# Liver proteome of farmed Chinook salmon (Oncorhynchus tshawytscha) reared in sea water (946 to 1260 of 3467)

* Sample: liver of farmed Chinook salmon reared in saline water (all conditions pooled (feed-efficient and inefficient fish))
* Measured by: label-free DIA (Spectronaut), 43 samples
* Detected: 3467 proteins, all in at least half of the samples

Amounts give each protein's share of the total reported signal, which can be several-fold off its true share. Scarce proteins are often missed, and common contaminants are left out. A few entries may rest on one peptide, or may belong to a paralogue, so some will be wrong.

| rank | id | protein | abundance (ppm) | found in |
| --- | --- | --- | --- | --- |
| 946 | XP_024246325.1 | dynamin-2 isoform X3 | 130 | 43/43 |
| 947 | XP_024240917.1 | acylamino-acid-releasing enzyme isoform X1 | 130 | 43/43 |
| 948 | XP_024300098.1 | heterogeneous nuclear ribonucleoprotein R-like | 130 | 43/43 |
| 949 | XP_024266663.1 | glycerol kinase-like | 130 | 43/43 |
| 950 | XP_024242949.1 | mitochondrial amidoxime-reducing component 1-like isoform X1 | 130 | 43/43 |
| 951 | XP_024255398.1 | dolichyl-diphosphooligosaccharide--protein glycosyltransferase 48 kDa subunit-like | 130 | 43/43 |
| 952 | XP_024263091.1 | S-methyl-5'-thioadenosine phosphorylase | 130 | 43/43 |
| 953 | XP_024301639.1 | UDP-glucose:glycoprotein glucosyltransferase 1-like | 130 | 43/43 |
| 954 | XP_024293475.1 | heterogeneous nuclear ribonucleoprotein Q-like isoform X1 | 130 | 43/43 |
| 955 | XP_024294043.1 | glucokinase isoform X1 | 130 | 43/43 |
| 956 | XP_024260127.1 | tetratricopeptide repeat protein 36 | 130 | 43/43 |
| 957 | XP_024288020.1 | heat shock 70 kDa protein 4-like | 120 | 43/43 |
| 958 | XP_024239676.1 | structural maintenance of chromosomes protein 1A | 120 | 43/43 |
| 959 | XP_024292429.1 | sarcoplasmic/endoplasmic reticulum calcium ATPase 2-like | 120 | 43/43 |
| 960 | XP_024276790.1 | nardilysin-like | 120 | 43/43 |
| 961 | XP_024237543.1 | transcriptional activator protein Pur-beta-like | 120 | 43/43 |
| 962 | XP_024229545.1 | UDP-glucuronosyltransferase 2A1-like | 120 | 43/43 |
| 963 | XP_024230812.1 | 14-3-3 protein beta/alpha-2-like | 120 | 43/43 |
| 964 | XP_024276827.1 | antithrombin-III-like isoform X1 | 120 | 43/43 |
| 965 | XP_024264943.1 | transmembrane emp24 domain-containing protein 3-like | 120 | 43/43 |
| 966 | XP_024278048.1 | calcium load-activated calcium channel isoform X1 | 120 | 43/43 |
| 967 | XP_024255839.1 | long-chain-fatty-acid--CoA ligase ACSBG2-like | 120 | 43/43 |
| 968 | XP_024247582.1 | acyl-coenzyme A thioesterase 11-like isoform X1 | 120 | 43/43 |
| 969 | XP_024253765.1 | neutral alpha-glucosidase AB isoform X1 | 120 | 43/43 |
| 970 | XP_024258057.1 | protein kinase C and casein kinase substrate in neurons protein 2-like | 120 | 43/43 |
| 971 | XP_024251147.1 | protein NDRG1-like isoform X1 | 120 | 43/43 |
| 972 | XP_024248954.1 | ras-related protein Rab-18-B | 120 | 43/43 |
| 973 | XP_024236220.1 | endoplasmic reticulum chaperone BiP-like | 120 | 43/43 |
| 974 | XP_024287504.1 | ester hydrolase C11orf54 homolog | 120 | 43/43 |
| 975 | XP_024249197.1 | methionine adenosyltransferase 2 subunit beta isoform X1 | 120 | 43/43 |
| 976 | XP_024265644.1 | deoxyribose-phosphate aldolase | 120 | 43/43 |
| 977 | XP_024297115.1 | CTP synthase 1-like | 120 | 43/43 |
| 978 | XP_024249201.1 | heterogeneous nuclear ribonucleoprotein H-like isoform X1 | 120 | 43/43 |
| 979 | XP_024241489.1 | succinate-semialdehyde dehydrogenase, mitochondrial-like | 120 | 43/43 |
| 980 | XP_024244786.1 | secernin-3 isoform X1 | 120 | 43/43 |
| 981 | XP_024238879.1 | elongation of very long chain fatty acids protein 6 | 120 | 43/43 |
| 982 | XP_024261571.1 | dnaJ homolog subfamily C member 3 isoform X1 | 120 | 43/43 |
| 983 | XP_024265187.1 | actin-related protein 2/3 complex subunit 1A-like | 120 | 43/43 |
| 984 | XP_024258265.1 | regulator of chromosome condensation-like | 120 | 43/43 |
| 985 | XP_024254354.1 | cytochrome P450 4V2-like | 120 | 43/43 |
| 986 | XP_024256805.1 | protein transport protein Sec23A-like | 120 | 43/43 |
| 987 | XP_024263909.1 | elongation factor 1-beta | 120 | 43/43 |
| 988 | XP_024236391.1 | ras-related protein rab7 | 120 | 43/43 |
| 989 | XP_024282036.1 | V-type proton ATPase subunit B, brain isoform isoform X1 | 120 | 43/43 |
| 990 | XP_024286734.1 | fructose-1,6-bisphosphatase 1-like | 120 | 43/43 |
| 991 | XP_024293628.1 | ketohexokinase | 120 | 43/43 |
| 992 | XP_024235283.1 | isocitrate dehydrogenase | 120 | 43/43 |
| 993 | XP_024238951.1 | malignant T-cell-amplified sequence 1 | 120 | 43/43 |
| 994 | XP_024270655.1 | gelsolin-like isoform X1 | 120 | 43/43 |
| 995 | XP_024294382.1 | peroxisomal membrane protein 2 | 120 | 43/43 |
| 996 | XP_024243832.1 | NHP2-like protein 1 | 120 | 43/43 |
| 997 | XP_024235807.1 | protein-arginine deiminase type-2-like | 120 | 43/43 |
| 998 | XP_024264780.1 | TAR DNA-binding protein 43-like | 120 | 43/43 |
| 999 | XP_024280082.1 | prominin-1-A-like | 120 | 43/43 |
| 1000 | XP_024252958.1 | short-chain specific acyl-CoA dehydrogenase, mitochondrial-like isoform X1 | 120 | 43/43 |
| 1001 | XP_024301118.1 | clathrin heavy chain 1-like isoform X1 | 120 | 43/43 |
| 1002 | XP_024271921.1 | V-type proton ATPase subunit H-like | 120 | 43/43 |
| 1003 | XP_024290605.1 | Y-box-binding protein 2-A-like isoform X5 | 120 | 43/43 |
| 1004 | XP_024269319.1 | ADP-ribosylation factor 4-like | 120 | 43/43 |
| 1005 | XP_024297713.1 | eukaryotic translation initiation factor 4H-like isoform X1 | 120 | 43/43 |
| 1006 | XP_024245424.1 | unconventional myosin-Ib-like isoform X1 | 120 | 43/43 |
| 1007 | XP_024234882.1 | catalase isoform X1 | 120 | 43/43 |
| 1008 | XP_024253040.1 | beta-hexosaminidase subunit beta-like isoform X2 | 120 | 43/43 |
| 1009 | XP_024297141.1 | SH3 domain-binding glutamic acid-rich-like protein 3 | 120 | 43/43 |
| 1010 | XP_024231686.1 | N-fatty-acyl-amino acid synthase/hydrolase PM20D1.2-like | 120 | 43/43 |
| 1011 | XP_024265063.1 | microsomal glutathione S-transferase 1-like | 120 | 43/43 |
| 1012 | XP_024278225.1 | kynurenine--oxoglutarate transaminase 3 isoform X1 | 120 | 43/43 |
| 1013 | XP_024252119.1 | large proline-rich protein BAG6-like | 110 | 43/43 |
| 1014 | XP_024262057.1 | uncharacterized protein LOC112237688 | 110 | 43/43 |
| 1015 | XP_024241695.1 | septin-7 isoform X1 | 110 | 43/43 |
| 1016 | XP_024259626.1 | mesencephalic astrocyte-derived neurotrophic factor-like | 110 | 43/43 |
| 1017 | XP_024229609.1 | calcium/calmodulin-dependent protein kinase type II delta 1 chain-like | 110 | 43/43 |
| 1018 | XP_024255600.1 | minor histocompatibility antigen H13-like isoform X3 | 110 | 43/43 |
| 1019 | XP_024293558.1 | cytoplasmic dynein 1 heavy chain 1 | 110 | 43/43 |
| 1020 | XP_024246439.1 | phenylalanine--tRNA ligase alpha subunit-like | 110 | 43/43 |
| 1021 | XP_024289196.1 | interleukin enhancer-binding factor 3 homolog isoform X1 | 110 | 43/43 |
| 1022 | XP_024294259.1 | ubiquitin recognition factor in ER-associated degradation protein 1-like isoform X1 | 110 | 43/43 |
| 1023 | XP_024295960.1 | nodal modulator 1-like | 110 | 43/43 |
| 1024 | XP_024263268.1 | hydroxyacylglutathione hydrolase, mitochondrial isoform X1 | 110 | 43/43 |
| 1025 | XP_024300165.1 | NADPH--cytochrome P450 reductase isoform X1 | 110 | 43/43 |
| 1026 | XP_024256422.1 | ADP-ribosylation factor 6-like | 110 | 43/43 |
| 1027 | XP_024237048.1 | protein transport protein Sec31A-like | 110 | 43/43 |
| 1028 | XP_024293984.1 | succinyl-CoA:3-ketoacid coenzyme A transferase 1, mitochondrial-like | 110 | 43/43 |
| 1029 | XP_024235946.1 | signal peptidase complex subunit 1-like | 110 | 43/43 |
| 1030 | XP_024277297.1 | vacuolar protein sorting-associated protein 4B-like | 110 | 43/43 |
| 1031 | XP_024269599.1 | CDGSH iron-sulfur domain-containing protein 3, mitochondrial-like | 110 | 43/43 |
| 1032 | XP_024291746.1 | FGGY carbohydrate kinase domain-containing protein isoform X1 | 110 | 43/43 |
| 1033 | XP_024250283.1 | stress-induced-phosphoprotein 1-like isoform X1 | 110 | 43/43 |
| 1034 | XP_024253240.1 | surfeit locus protein 4 isoform X3 | 110 | 43/43 |
| 1035 | XP_024251778.1 | leucine-rich repeat-containing protein 59-like | 110 | 43/43 |
| 1036 | XP_024237597.1 | ATP synthase subunit alpha, mitochondrial isoform X4 | 110 | 43/43 |
| 1037 | XP_024273703.1 | peroxiredoxin-6 | 110 | 43/43 |
| 1038 | XP_024244164.1 | ribosome-binding protein 1-like | 110 | 43/43 |
| 1039 | XP_024269505.1 | rho GDP-dissociation inhibitor 1-like | 110 | 43/43 |
| 1040 | XP_024231984.1 | 6-phosphofructo-2-kinase/fructose-2,6-bisphosphatase-like isoform X1 | 110 | 43/43 |
| 1041 | XP_024278167.1 | lon protease homolog, mitochondrial isoform X1 | 110 | 43/43 |
| 1042 | XP_024277932.1 | major vault protein | 110 | 43/43 |
| 1043 | XP_024252479.1 | eukaryotic initiation factor 4A-III | 110 | 43/43 |
| 1044 | XP_024256777.1 | HHIP-like protein 1 | 110 | 43/43 |
| 1045 | XP_024284454.1 | catenin alpha-1 | 110 | 43/43 |
| 1046 | XP_024258066.1 | cytoskeleton-associated protein 4-like | 110 | 43/43 |
| 1047 | XP_024242472.1 | acyl-CoA synthetase family member 2, mitochondrial isoform X1 | 110 | 43/43 |
| 1048 | XP_024291877.1 | hyaluronan-mediated motility receptor-like | 110 | 43/43 |
| 1049 | XP_024236275.1 | threonine synthase-like 2 | 110 | 43/43 |
| 1050 | XP_024235671.1 | NADH dehydrogenase [ubiquinone] 1 alpha subcomplex subunit 9, mitochondrial-like | 110 | 43/43 |
| 1051 | XP_024292286.1 | aminoacyl tRNA synthase complex-interacting multifunctional protein 1 | 110 | 43/43 |
| 1052 | XP_024270749.1 | phosphatidylinositol-binding clathrin assembly protein-like isoform X1 | 110 | 43/43 |
| 1053 | XP_024276376.1 | activator of 90 kDa heat shock protein ATPase homolog 1-like isoform X1 | 110 | 43/43 |
| 1054 | XP_024271859.1 | endoplasmin-like | 110 | 43/43 |
| 1055 | XP_024278165.1 | lamin-B2-like | 110 | 43/43 |
| 1056 | XP_024234950.1 | twinfilin-1-like | 110 | 43/43 |
| 1057 | XP_024262885.1 | glycogen [starch] synthase, muscle-like | 110 | 43/43 |
| 1058 | XP_024238749.1 | catenin delta-1-like isoform X1 | 110 | 43/43 |
| 1059 | XP_024278629.1 | uncharacterized protein C2orf72 homolog | 110 | 43/43 |
| 1060 | XP_024276162.1 | alcohol dehydrogenase | 110 | 43/43 |
| 1061 | XP_024236437.1 | glutathione hydrolase 5 proenzyme-like | 110 | 43/43 |
| 1062 | XP_024244845.1 | UDP-glucuronosyltransferase-like | 110 | 43/43 |
| 1063 | XP_024234171.1 | serine/arginine-rich splicing factor 3 isoform X1 | 110 | 43/43 |
| 1064 | XP_024263592.1 | vinculin-like | 110 | 43/43 |
| 1065 | XP_024290627.1 | serine/threonine-protein phosphatase PP1-beta catalytic subunit-like isoform X1 | 110 | 43/43 |
| 1066 | XP_024264633.1 | NLR family CARD domain-containing protein 3-like isoform X1 | 110 | 43/43 |
| 1067 | XP_024228901.1 | copine-8-like isoform X1 | 110 | 43/43 |
| 1068 | XP_024260894.1 | macrosialin-like | 110 | 43/43 |
| 1069 | XP_024267016.1 | luc7-like protein 3 isoform X1 | 110 | 43/43 |
| 1070 | XP_024266015.1 | phosphoglucomutase-2-like | 110 | 43/43 |
| 1071 | XP_024286357.1 | glutathione S-transferase 3-like | 110 | 43/43 |
| 1072 | XP_024276079.1 | cytochrome P450 2J2-like isoform X1 | 110 | 43/43 |
| 1073 | XP_024272482.1 | sorting and assembly machinery component 50 homolog A | 110 | 43/43 |
| 1074 | XP_024288898.1 | prohibitin | 110 | 43/43 |
| 1075 | XP_024262528.1 | splicing factor 3B subunit 1 isoform X1 | 110 | 43/43 |
| 1076 | XP_024265071.1 | cullin-associated NEDD8-dissociated protein 1-like, partial | 100 | 43/43 |
| 1077 | XP_024270724.1 | protein transport protein Sec24A-like isoform X1 | 100 | 43/43 |
| 1078 | XP_024287831.1 | heterogeneous nuclear ribonucleoprotein L-like isoform X3 | 100 | 43/43 |
| 1079 | XP_024291248.1 | eukaryotic translation initiation factor 4 gamma 1-like | 100 | 43/43 |
| 1080 | XP_024274847.1 | toll-interacting protein-like | 100 | 43/43 |
| 1081 | XP_024279184.1 | coactosin-like protein | 100 | 43/43 |
| 1082 | XP_024289132.1 | primary amine oxidase, liver isozyme-like | 100 | 43/43 |
| 1083 | XP_024245116.1 | cystathionine beta-synthase-like isoform X2 | 100 | 43/43 |
| 1084 | XP_024257396.1 | nucleolar protein 56-like | 100 | 43/43 |
| 1085 | XP_024282748.1 | actin-related protein 2/3 complex subunit 4-like | 100 | 43/43 |
| 1086 | XP_024300157.1 | probable signal peptidase complex subunit 2 isoform X1 | 100 | 43/43 |
| 1087 | XP_024244948.1 | putative ATP-dependent RNA helicase an3 isoform X2 | 100 | 43/43 |
| 1088 | XP_024299432.1 | 1,4-alpha-glucan-branching enzyme-like | 100 | 43/43 |
| 1089 | XP_024272025.1 | cAMP-dependent protein kinase catalytic subunit beta isoform X1 | 100 | 43/43 |
| 1090 | XP_024236556.1 | cytochrome b-c1 complex subunit 1, mitochondrial-like | 100 | 43/43 |
| 1091 | XP_024280012.1 | eukaryotic translation initiation factor 3 subunit L | 100 | 43/43 |
| 1092 | XP_024237244.1 | methylglutaconyl-CoA hydratase, mitochondrial | 100 | 43/43 |
| 1093 | XP_024276965.1 | myeloid-derived growth factor-like | 100 | 43/43 |
| 1094 | XP_024260512.1 | vesicle-associated membrane protein-associated protein A-like | 100 | 43/43 |
| 1095 | XP_024262936.1 | methylcrotonoyl-CoA carboxylase beta chain, mitochondrial isoform X1 | 100 | 43/43 |
| 1096 | XP_024293329.1 | epoxide hydrolase 1-like | 100 | 43/43 |
| 1097 | XP_024282176.1 | 14-3-3 protein beta/alpha-1 | 100 | 43/43 |
| 1098 | XP_024285082.1 | histidine--tRNA ligase, cytoplasmic-like isoform X1 | 100 | 43/43 |
| 1099 | XP_024236724.1 | phosphatidylinositol transfer protein beta isoform-like isoform X1 | 100 | 43/43 |
| 1100 | XP_024229586.1 | reticulon-3-like isoform X2 | 100 | 43/43 |
| 1101 | XP_024262986.1 | ras-related protein Rab-10 | 100 | 43/43 |
| 1102 | XP_024268632.1 | L-serine dehydratase/L-threonine deaminase-like | 100 | 43/43 |
| 1103 | XP_024233814.1 | myosin light polypeptide 6-like isoform X1 | 100 | 43/43 |
| 1104 | XP_024239283.1 | dihydrolipoyl dehydrogenase, mitochondrial-like | 100 | 43/43 |
| 1105 | XP_024289239.1 | protein CutA homolog | 100 | 43/43 |
| 1106 | XP_024257592.1 | protein FAM3C-like isoform X1 | 100 | 43/43 |
| 1107 | XP_024286128.1 | EH domain-containing protein 4-like | 100 | 43/43 |
| 1108 | XP_024266842.1 | calphotin-like isoform X1 | 100 | 43/43 |
| 1109 | XP_024256907.1 | sepiapterin reductase-like | 100 | 43/43 |
| 1110 | XP_024297980.1 | calpain small subunit 1-like | 100 | 43/43 |
| 1111 | XP_024234788.1 | WD repeat-containing protein 61 | 100 | 43/43 |
| 1112 | XP_024239070.1 | F-actin-capping protein subunit alpha-1 | 100 | 43/43 |
| 1113 | XP_024247782.1 | alpha-2-HS-glycoprotein-like | 100 | 43/43 |
| 1114 | XP_024298198.1 | UTP--glucose-1-phosphate uridylyltransferase-like isoform X1 | 100 | 43/43 |
| 1115 | XP_024253706.1 | proteasome subunit beta type-6-like | 100 | 43/43 |
| 1116 | XP_024240745.1 | cytosolic sulfotransferase 2-like isoform X2 | 100 | 41/43 |
| 1117 | XP_024287972.1 | voltage-dependent anion-selective channel protein 1-like isoform X1 | 100 | 43/43 |
| 1118 | XP_024285027.1 | annexin A11-like | 100 | 43/43 |
| 1119 | XP_024259491.1 | 3-hydroxyisobutyryl-CoA hydrolase, mitochondrial | 99 | 43/43 |
| 1120 | XP_024234767.1 | aflatoxin B1 aldehyde reductase member 4-like | 99 | 43/43 |
| 1121 | XP_024246189.1 | aconitate hydratase, mitochondrial-like | 99 | 43/43 |
| 1122 | XP_024288797.1 | importin subunit beta-1-like | 99 | 43/43 |
| 1123 | XP_024246738.1 | sodium/potassium-transporting ATPase subunit alpha-2-like | 99 | 43/43 |
| 1124 | XP_024289086.1 | NADH dehydrogenase [ubiquinone] 1 alpha subcomplex subunit 6-like | 98 | 43/43 |
| 1125 | XP_024245580.1 | tubulin alpha chain-like | 98 | 43/43 |
| 1126 | XP_024261336.1 | heterogeneous nuclear ribonucleoprotein A3-like | 98 | 43/43 |
| 1127 | XP_024273152.1 | eIF-2-alpha kinase activator GCN1-like | 98 | 43/43 |
| 1128 | XP_024265449.1 | stonustoxin subunit beta-like | 98 | 43/43 |
| 1129 | XP_024238887.1 | tryptophan 2,3-dioxygenase A-like | 98 | 43/43 |
| 1130 | XP_024288529.1 | major vault protein-like | 98 | 43/43 |
| 1131 | XP_024246639.1 | far upstream element-binding protein 3-like isoform X1 | 98 | 43/43 |
| 1132 | XP_024231432.1 | aminopeptidase B isoform X1 | 98 | 43/43 |
| 1133 | XP_024293401.1 | isoleucine--tRNA ligase, mitochondrial isoform X1 | 98 | 43/43 |
| 1134 | XP_024273730.1 | dimethylaniline monooxygenase | 97 | 43/43 |
| 1135 | XP_024277005.1 | scaffold attachment factor B2-like isoform X2 | 97 | 43/43 |
| 1136 | XP_024260583.1 | la-related protein 1-like | 97 | 43/43 |
| 1137 | XP_024284763.1 | heterogeneous nuclear ribonucleoprotein A0-like | 97 | 43/43 |
| 1138 | XP_024228531.1 | keratin, type I cytoskeletal 18-like | 97 | 43/43 |
| 1139 | XP_024297821.1 | RNA-binding protein FUS-like isoform X1 | 97 | 43/43 |
| 1140 | XP_024236902.1 | plasminogen receptor (KT) | 96 | 43/43 |
| 1141 | XP_024270657.1 | erythrocyte band 7 integral membrane protein-like | 96 | 43/43 |
| 1142 | XP_024300814.1 | lissencephaly-1 homolog A | 96 | 43/43 |
| 1143 | XP_024282868.1 | heterochromatin protein 1-binding protein 3-like isoform X1 | 96 | 43/43 |
| 1144 | XP_024241182.1 | endoplasmic reticulum resident protein 44 isoform X1 | 96 | 43/43 |
| 1145 | XP_024281358.1 | calcium-binding protein 39-like | 95 | 43/43 |
| 1146 | XP_024278660.1 | fructose-bisphosphate aldolase A-like | 95 | 43/43 |
| 1147 | XP_024249930.1 | ribose-phosphate pyrophosphokinase 1-like isoform X1 | 95 | 43/43 |
| 1148 | XP_024244165.1 | sorting nexin-5 | 95 | 43/43 |
| 1149 | XP_024291842.1 | complement C3-like isoform X1 | 95 | 43/43 |
| 1150 | XP_024286728.1 | sideroflexin-2 | 95 | 43/43 |
| 1151 | XP_024285062.1 | atlastin-3-like isoform X1 | 95 | 43/43 |
| 1152 | XP_024233482.1 | ezrin-like isoform X1 | 94 | 43/43 |
| 1153 | XP_024279684.1 | NADH dehydrogenase [ubiquinone] 1 alpha subcomplex subunit 9, mitochondrial-like | 94 | 43/43 |
| 1154 | XP_024263270.1 | acylpyruvase FAHD1, mitochondrial | 94 | 43/43 |
| 1155 | XP_024249283.1 | heat shock 70 kDa protein 4-like isoform X1 | 94 | 43/43 |
| 1156 | XP_024236852.1 | heterogeneous nuclear ribonucleoprotein D-like | 93 | 43/43 |
| 1157 | XP_024240925.1 | dolichol-phosphate mannosyltransferase subunit 1 | 93 | 43/43 |
| 1158 | XP_024299093.1 | NADH dehydrogenase [ubiquinone] 1 subunit C2-like | 93 | 43/43 |
| 1159 | XP_024300280.1 | tubulin-folding cofactor B | 93 | 43/43 |
| 1160 | XP_024281946.1 | 1-acyl-sn-glycerol-3-phosphate acyltransferase gamma-like | 93 | 43/43 |
| 1161 | XP_024239458.1 | protein RER1 isoform X1 | 93 | 43/43 |
| 1162 | XP_024277526.1 | dimethylaniline monooxygenase | 93 | 43/43 |
| 1163 | XP_024281440.1 | transformer-2 protein homolog alpha-like isoform X1 | 93 | 43/43 |
| 1164 | XP_024232857.1 | ADP-sugar pyrophosphatase-like | 93 | 43/43 |
| 1165 | XP_024287238.1 | plastin-3-like isoform X2 | 93 | 43/43 |
| 1166 | XP_024233542.1 | uncharacterized protein LOC112217474 | 93 | 43/43 |
| 1167 | XP_024294907.1 | lysosome membrane protein 2-like isoform X1 | 93 | 43/43 |
| 1168 | XP_024293242.1 | signal recognition particle 14 kDa protein-like | 93 | 43/43 |
| 1169 | XP_024260036.1 | trans-1,2-dihydrobenzene-1,2-diol dehydrogenase-like | 93 | 43/43 |
| 1170 | AAC33135.1 | GTP-binding protein | 92 | 43/43 |
| 1171 | XP_024261728.1 | 40S ribosomal protein S12 | 92 | 43/43 |
| 1172 | XP_024277470.1 | methylcrotonoyl-CoA carboxylase subunit alpha, mitochondrial-like isoform X1 | 92 | 43/43 |
| 1173 | XP_024253944.1 | protein ABHD11 | 92 | 43/43 |
| 1174 | XP_024229093.1 | high mobility group protein B3-like | 92 | 43/43 |
| 1175 | XP_024263369.1 | clathrin interactor 1-like | 92 | 43/43 |
| 1176 | XP_024282497.1 | phosphopantothenate--cysteine ligase isoform X1 | 92 | 43/43 |
| 1177 | XP_024276811.1 | ELAV-like protein 1 isoform X2 | 92 | 43/43 |
| 1178 | XP_024234487.1 | tubulin alpha-1 chain-like | 92 | 43/43 |
| 1179 | XP_024256183.1 | nuclease-sensitive element-binding protein 1-like isoform X2 | 91 | 43/43 |
| 1180 | XP_024259581.1 | putative PIP5K1A and PSMD4-like protein | 91 | 43/43 |
| 1181 | XP_024232532.1 | protein NipSnap homolog 2 | 91 | 43/43 |
| 1182 | XP_024267952.1 | far upstream element-binding protein 2-like isoform X1 | 91 | 43/43 |
| 1183 | XP_024266780.1 | NADH dehydrogenase [ubiquinone] 1 beta subcomplex subunit 10-like, partial | 91 | 43/43 |
| 1184 | XP_024235350.1 | peptidyl-prolyl cis-trans isomerase FKBP4-like | 91 | 43/43 |
| 1185 | XP_024240847.1 | proteasomal ubiquitin receptor ADRM1-like | 91 | 43/43 |
| 1186 | XP_024281100.1 | uncharacterized protein LOC112253338 | 91 | 43/43 |
| 1187 | XP_024229370.1 | NADH dehydrogenase [ubiquinone] iron-sulfur protein 2, mitochondrial | 91 | 43/43 |
| 1188 | XP_024263103.1 | unconventional myosin-Ib-like isoform X1 | 91 | 43/43 |
| 1189 | XP_024290321.1 | proteasome subunit beta type-1-B-like | 91 | 43/43 |
| 1190 | XP_024278214.1 | sodium/potassium-transporting ATPase subunit beta-233-like | 90 | 43/43 |
| 1191 | XP_024298586.1 | ERO1-like protein beta isoform X1 | 90 | 43/43 |
| 1192 | XP_024262756.1 | endoplasmic reticulum-Golgi intermediate compartment protein 1-like | 90 | 43/43 |
| 1193 | XP_024244142.1 | nuclear protein localization protein 4 homolog | 90 | 43/43 |
| 1194 | XP_024298393.1 | alpha-2-macroglobulin-like | 90 | 43/43 |
| 1195 | XP_024273053.1 | prostaglandin E synthase 2-like | 90 | 43/43 |
| 1196 | XP_024291181.1 | ATP-binding cassette sub-family D member 3-like isoform X1 | 90 | 43/43 |
| 1197 | XP_024272570.1 | LRP chaperone MESD | 90 | 43/43 |
| 1198 | XP_024284061.1 | translocating chain-associated membrane protein 1-like 1 | 90 | 43/43 |
| 1199 | XP_024257843.1 | 17-beta-hydroxysteroid dehydrogenase 14-like | 89 | 43/43 |
| 1200 | XP_024260677.1 | band 3 anion exchange protein isoform X1 | 89 | 43/43 |
| 1201 | XP_024296258.1 | xaa-Pro dipeptidase | 89 | 43/43 |
| 1202 | XP_024249174.1 | beta-glucuronidase-like | 89 | 43/43 |
| 1203 | XP_024278122.1 | complement factor H-like | 89 | 43/43 |
| 1204 | XP_024274073.1 | heparin cofactor 2 | 89 | 43/43 |
| 1205 | XP_024264533.1 | UTP--glucose-1-phosphate uridylyltransferase-like | 89 | 43/43 |
| 1206 | XP_024242573.1 | phosphorylase b kinase gamma catalytic chain, liver/testis isoform-like | 88 | 43/43 |
| 1207 | XP_024285069.1 | sorting nexin-12-like isoform X1 | 88 | 43/43 |
| 1208 | XP_024278639.1 | omega-amidase NIT2 | 88 | 43/43 |
| 1209 | XP_024245523.1 | 2-amino-3-carboxymuconate-6-semialdehyde decarboxylase | 88 | 43/43 |
| 1210 | XP_024262249.1 | UDP-glucose 6-dehydrogenase | 88 | 43/43 |
| 1211 | XP_024234760.1 | sorting nexin-1-like isoform X1 | 88 | 43/43 |
| 1212 | XP_024288655.1 | 3-mercaptopyruvate sulfurtransferase-like | 88 | 43/43 |
| 1213 | XP_024297621.1 | S-acyl fatty acid synthase thioesterase, medium chain | 88 | 43/43 |
| 1214 | XP_024294391.1 | coronin-1C isoform X1 | 88 | 43/43 |
| 1215 | XP_024298103.1 | junction plakoglobin-like | 88 | 43/43 |
| 1216 | XP_024266668.1 | ribosomal RNA processing protein 1 homolog B-like isoform X1 | 88 | 42/43 |
| 1217 | XP_024284764.1 | heterogeneous nuclear ribonucleoprotein A0-like | 87 | 43/43 |
| 1218 | XP_024244178.1 | calpain-1 catalytic subunit-like | 87 | 43/43 |
| 1219 | XP_024266021.1 | ubiquitin carboxyl-terminal hydrolase 5-like | 87 | 43/43 |
| 1220 | XP_024254633.1 | ELMO domain-containing protein 2-like | 87 | 43/43 |
| 1221 | XP_024282526.1 | prostamide/prostaglandin F synthase | 87 | 43/43 |
| 1222 | XP_024246971.1 | dehydrogenase/reductase SDR family member 1 | 87 | 43/43 |
| 1223 | XP_024288864.1 | glycylpeptide N-tetradecanoyltransferase 1-like isoform X1 | 87 | 43/43 |
| 1224 | XP_024231834.1 | ubiquitin-conjugating enzyme E2 variant 1-like isoform X1 | 86 | 43/43 |
| 1225 | XP_024235661.1 | V-type proton ATPase subunit E 1-like | 86 | 43/43 |
| 1226 | XP_024281245.1 | cullin-9-like isoform X1 | 86 | 43/43 |
| 1227 | XP_024290500.1 | protein transport protein Sec24D-like | 86 | 43/43 |
| 1228 | XP_024261355.1 | alkyldihydroxyacetonephosphate synthase, peroxisomal-like | 86 | 43/43 |
| 1229 | XP_024257857.1 | GRB2-related adapter protein-like | 86 | 43/43 |
| 1230 | XP_024230409.1 | polypyrimidine tract-binding protein 2-like isoform X2 | 85 | 43/43 |
| 1231 | XP_024300129.1 | cytochrome c oxidase subunit 6C-1 | 85 | 43/43 |
| 1232 | XP_024293600.1 | isovaleryl-CoA dehydrogenase, mitochondrial | 85 | 43/43 |
| 1233 | XP_024278045.1 | carnitine O-palmitoyltransferase 2, mitochondrial | 85 | 43/43 |
| 1234 | XP_024281478.1 | ribose-phosphate pyrophosphokinase 2 | 85 | 43/43 |
| 1235 | XP_024262150.1 | lysoplasmalogenase-like | 85 | 43/43 |
| 1236 | XP_024268277.1 | complement C4-like | 85 | 43/43 |
| 1237 | XP_024257244.1 | sulfotransferase family cytosolic 2B member 1-like | 85 | 43/43 |
| 1238 | XP_024253485.1 | high mobility group protein B3-like | 84 | 43/43 |
| 1239 | XP_024249736.1 | flotillin-2a-like isoform X1 | 84 | 43/43 |
| 1240 | XP_024285467.1 | bifunctional glutamate/proline--tRNA ligase-like | 84 | 43/43 |
| 1241 | XP_024279916.1 | dynamin-1-like protein isoform X1 | 84 | 43/43 |
| 1242 | XP_024250268.1 | delta(14)-sterol reductase | 83 | 43/43 |
| 1243 | XP_024277040.1 | heterogeneous nuclear ribonucleoprotein M-like isoform X1 | 83 | 43/43 |
| 1244 | XP_024273689.1 | VIP36-like protein isoform X1 | 83 | 43/43 |
| 1245 | XP_024298667.1 | glyoxalase domain-containing protein 4-like | 83 | 43/43 |
| 1246 | XP_024286554.1 | activated RNA polymerase II transcriptional coactivator p15-like | 83 | 43/43 |
| 1247 | XP_024253444.1 | nucleophosmin-like isoform X1 | 83 | 43/43 |
| 1248 | XP_024245897.1 | synaptic vesicle membrane protein VAT-1 homolog | 83 | 43/43 |
| 1249 | XP_024237313.1 | lamin-B1 | 83 | 43/43 |
| 1250 | XP_024291915.1 | phospholipid hydroperoxide glutathione peroxidase-like | 83 | 43/43 |
| 1251 | XP_024254402.1 | sialic acid synthase-like | 83 | 43/43 |
| 1252 | XP_024272166.1 | dnaJ homolog subfamily B member 11-like | 83 | 43/43 |
| 1253 | XP_024283551.1 | transmembrane protein 263-like isoform X1 | 83 | 43/43 |
| 1254 | XP_024300343.1 | echinoderm microtubule-associated protein-like 2 isoform X1 | 83 | 43/43 |
| 1255 | XP_024250362.1 | heterogeneous nuclear ribonucleoprotein U-like protein 1 isoform X1 | 83 | 43/43 |
| 1256 | XP_024256372.1 | transmembrane emp24 domain-containing protein 10-like | 83 | 43/43 |
| 1257 | XP_024243443.1 | arginase-1-like | 82 | 43/43 |
| 1258 | XP_024286577.1 | thioredoxin-like protein 1 | 82 | 43/43 |
| 1259 | XP_024273291.1 | methylcrotonoyl-CoA carboxylase subunit alpha, mitochondrial-like isoform X1 | 82 | 43/43 |
| 1260 | XP_024286158.1 | signal recognition particle 54 kDa protein-like | 82 | 43/43 |